UV-C effect on GFP-LEO1 interactors in human RPE1-hTERT cells

GFP-tagged LEO1, a PAF1 complex subunit, was captured on GFP-Trap beads from human RPE1-hTERT cells. Cells were either left untreated or irradiated with 20 J/m2 UV-C and allowed to recover for 1 h. UV-C lesions in transcribed DNA stall RNA polymerase II and recruit the transcription-coupled repair factor CSB (ERCC6).

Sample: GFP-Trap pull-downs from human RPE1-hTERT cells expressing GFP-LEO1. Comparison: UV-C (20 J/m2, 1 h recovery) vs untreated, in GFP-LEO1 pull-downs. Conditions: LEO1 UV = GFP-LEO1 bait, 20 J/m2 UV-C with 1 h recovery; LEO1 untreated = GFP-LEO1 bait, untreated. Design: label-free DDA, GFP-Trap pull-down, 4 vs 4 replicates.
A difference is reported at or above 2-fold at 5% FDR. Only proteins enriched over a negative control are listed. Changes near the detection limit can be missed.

Of 1663 proteins tested, 7 were higher and none lower in “LEO1 UV” than in “LEO1 untreated”.

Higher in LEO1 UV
POLR2A: 57x, 4/4 agree, q=8e-07; POLR2H: 14x, 4/4 agree, q=8e-07; POLR2B: 11x, 4/4 agree, q=4e-05; ERCC6: 11x, 4/4 agree, q=3e-05; POLR2C: 9.9x, 4/4 agree, q=0.0001; POLR2E: 5.4x, 4/4 agree, q=0.01; DDB1: 2.2x, 4/4 agree, q=0.0001.

A handful of proteins pass the test for gained association with LEO1 after UV. The largest gain is the RNA polymerase II catalytic subunit RPB1 (about 57-fold), followed by several further polymerase subunits, CSB (about 11-fold) and DDB1. The PAF1 complex subunits themselves co-purify in both conditions, so they do not appear as changed.